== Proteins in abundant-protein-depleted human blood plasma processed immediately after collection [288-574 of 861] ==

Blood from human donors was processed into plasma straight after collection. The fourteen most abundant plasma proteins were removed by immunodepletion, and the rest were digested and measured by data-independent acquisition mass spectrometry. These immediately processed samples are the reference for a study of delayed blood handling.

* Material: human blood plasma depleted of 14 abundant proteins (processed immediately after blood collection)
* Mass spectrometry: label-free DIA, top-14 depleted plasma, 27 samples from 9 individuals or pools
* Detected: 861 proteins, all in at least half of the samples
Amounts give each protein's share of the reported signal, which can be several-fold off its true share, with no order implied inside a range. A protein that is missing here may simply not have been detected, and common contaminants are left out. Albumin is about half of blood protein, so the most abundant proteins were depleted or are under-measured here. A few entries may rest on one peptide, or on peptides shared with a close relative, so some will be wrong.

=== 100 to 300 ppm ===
* ALDOC
* ANXA4
* APMAP
* BST1
* CAMP
* CD93
* CETP
* COL18A1
* CTSD
* EPB42
* F7
* FCN2
* GOLM1
* ICOSLG
* IGHV5-10-1
* IGKV3D-20
* MGP
* MMRN2
* MORC1
* NCAM1
* NRP1
* PF4
* PPIA
* PSAP
* SOD3
* VCAM1

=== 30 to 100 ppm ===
* ABI3BP
* ACTBL2
* ADA2
* ADAMTS13
* ADAMTSL4
* ADGRF5
* ADGRG6
* AGA
* ALCAM
* ALDH1A1
* ALDOA
* ALDOB
* ANGPTL3
* ANPEP
* AOC3
* APEH
* ASGR2
* AXL
* BLMH
* BPGM
* CA3
* CACNA2D1
* CALR
* CBLN4
* CCDC126
* CCDC40
* CCL14
* CD248
* CD55
* CD59
* CDH1
* CDH13
* CFL1
* CHIT1
* CNTN1
* COL1A1
* COL6A1
* COL6A3
* COLEC10
* COLEC11
* CPQ
* CST6
* CTSB
* CTSH
* CTSS
* CTSZ
* DAG1
* DDTL
* DPP4
* DSG2
* DSP
* EEF2
* ENO1
* ENPP2
* ESPL1
* EXTL2
* EZR
* FAH
* FBLN5
* FBN1
* FCGR2A
* FGFR1
* FGL1
* FHOD3
* FSTL1
* GLIPR2
* GNPTG
* GOT1
* GPNMB
* GSR
* GSTO1
* HHIPL1
* HLA-B
* HSP90B1
* HSPA1A
* HSPA8
* HSPG2
* HYOU1
* ICAM1
* IGF2R
* IGFBP2
* IGFBP5
* IGFBP6
* IGFBP7
* IGHV1-18
* IGHV1-2
* IGHV3-13
* IGHV3-35
* IGHV3-49
* IGHV3-7
* IGHV3-74
* IGHV4-28
* IGHV4-59
* IGHV5-51
* IGHV6-1
* IGKV1-33
* IGKV2-30
* IGKV2D-24
* IGKV3D-15
* IGLV2-8
* IGLV3-21
* IGLV3-25
* IGLV7-46
* IGLV8-61
* IL6ST
* INHBC
* ISLR
* ITGB1
* ITLN1
* JUP
* KIAA0825
* KIF1B
* KIT
* LAMP1
* LAMTOR2
* LDHA
* LDHB
* LGALS3
* LILRA3
* LRFN2
* LRP1
* LRRC70
* LTA4H
* LTF
* MAN1A1
* MARCO
* MEGF8
* MENT
* MET
* MIF
* MMP2
* MSN
* NAGLU
* NECTIN1
* NEO1
* NID1
* NME1
* NME2
* NSUN7
* NUP133
* OAF
* OGN
* OIT3
* OMD
* P4HB
* PARK7
* PCSK9
* PDIA3
* PEBP4
* PFN1
* PGK1
* PKLR
* PKM
* PLA2G7
* PODXL
* PON3
* POSTN
* PRDM2
* PRDX6
* PRG2
* PRKCSH
* PSMA1
* PSMA5
* PTPRG
* PTPRM
* PUS7L
* RARRES2
* REG1B
* RNASE1
* ROBO4
* S100A4
* S100A6
* SAA2
* SCG2
* SCGB1A1
* SCGB3A1
* SERPINA11
* SH3BGRL3
* SLC3A2
* SNED1
* SOD1
* SPARCL1
* SPDYA
* SPON1
* SPTA1
* SSC5D
* SUN3
* SVEP1
* TFPI
* THBS2
* TIMP1
* TIMP2
* TKT
* TNC
* TNPO2
* TNXA
* TPI1
* TPM4
* TRANK1
* TTLL13
* TTN
* TXN
* UMOD
* VRK3
* WARS1
* YWHAZ

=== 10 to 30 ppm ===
* ACE
* ADAMDEC1
* B3GNT2
* CADM1
* CD109
* CHI3L1
* CILP
* CNTN3
* CRHBP
* DDT
* DOK3
* DPEP2
* DSC2
* FAM20A
* FAM20C
* FGL2
* FLT4
* GDI2
* H6PD
* HLA-A
* IGHV2-26
* IGHV3-43
* IGKV1D-12
* IGLV2-11
* IGLV2-14
* LAMB1
* LECT2
* LGALS1
* LMAN2
* LSAMP
* MB
* MDH1
* MMP9
* MPO
* NEGR1
* NIF3L1
* PEBP1
* PGD
* PMP2
* PNP
* PSMA6
* PSMB6
* PTPRD
* PTPRF
* REG1A
* RTN4RL2
* SELENBP1
* SEMA4B
* SFTPB
* SNRPA
* SPP1
* STXBP5
* TALDO1
* TRIT1
* VPS18